LOC100381341 (NADPH-protochlorophyllide oxidoreductase), Zea mays

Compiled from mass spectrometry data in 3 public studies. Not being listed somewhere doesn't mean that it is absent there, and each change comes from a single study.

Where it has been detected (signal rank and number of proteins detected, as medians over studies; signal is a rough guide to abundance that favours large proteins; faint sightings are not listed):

- leaf  #200 of 1400 (2 studies, 190 to 210)

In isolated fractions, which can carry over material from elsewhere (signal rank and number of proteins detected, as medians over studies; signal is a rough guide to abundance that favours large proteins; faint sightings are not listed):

- leaf, depleted of abundant proteins  #170 of 2100 (1 study)

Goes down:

- leaves of popcorn maize seedlings of the osmotic-tolerant inbred line 1824-2 | PEG osmotic stress vs control in tolerant line | 1.5-fold (n=3)
- leaves of popcorn maize seedlings of the osmotic-sensitive inbred line 1877-3 | PEG osmotic stress vs control in sensitive line | 3.1-fold (n=3)